Title: Streptomyces coelicolor ATP binding protein (SCO4026)

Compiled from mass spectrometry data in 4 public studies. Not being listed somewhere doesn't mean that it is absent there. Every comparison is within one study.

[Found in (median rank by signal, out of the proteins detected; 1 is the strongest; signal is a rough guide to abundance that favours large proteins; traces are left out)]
- cultured cells; rank 790 of 1900 (4 studies, 390 to 950)

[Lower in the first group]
- strain 2H1I vs wild type, in Streptomyces coelicolor colonies grown on SFM agar: 1.8-fold (n=3)
- strain 8H1B vs wild type, in Streptomyces coelicolor colonies grown on SFM agar: 2.3-fold (n=3)
- strain 9H1A vs wild type, in Streptomyces coelicolor colonies grown on SFM agar: 1.8-fold (n=3)
- strain 9H1B vs wild type, in Streptomyces coelicolor colonies grown on SFM agar: 2.9-fold (n=3)